# H/ACA ribonucleoprotein complex subunit 3 (Nop10) in Drosophila melanogaster

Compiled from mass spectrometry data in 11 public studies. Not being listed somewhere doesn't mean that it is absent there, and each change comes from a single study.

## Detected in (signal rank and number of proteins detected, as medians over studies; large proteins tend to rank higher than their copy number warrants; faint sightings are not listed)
• S2 cells (Drosophila melanogaster with Cricket paralysis virus) — rank 730 of 1400 (1 study)
• S2 cells — rank 730 of 1400 (1 study)
• prepupa — rank 1700 of 6900 (1 study)
• male accessory gland — rank 990 of 1600 (1 study)
• S2R+ cells — rank 1800 of 4200 (1 study)
• head — rank 2300 of 3800 (1 study)
• whole body — rank 2100 of 3100 (1 study)
• testis — rank 3700 of 5700 (1 study)

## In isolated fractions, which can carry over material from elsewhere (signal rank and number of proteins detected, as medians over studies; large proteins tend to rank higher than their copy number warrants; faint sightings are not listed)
• embryo, nucleus — rank 100 of 3600 (1 study)
• Kc167 cells, nucleus — rank 130 of 3600 (1 study)
• L2-4 cells, final pellet — rank 140 of 3300 (1 study)
• L2-4 cells, membranes — rank 450 of 3900 (1 study)
• L2-4 cells, soluble nuclear extract — rank 540 of 3800 (1 study)
• L2-4 cells, chromatin — rank 580 of 3400 (1 study)
• L2-4 cells, cytoplasm — rank 630 of 3300 (1 study)

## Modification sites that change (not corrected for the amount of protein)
• K59 SUMOylation (diGly remnant on lysine) (Q9V5P6): 6xHis-SUMO-TR pull-down vs wild-type control pull-down, in ovaries of adult Drosophila melanogaster, Ni-affinity purified and K-GG enriched: quantified only in His-SUMO (n=3)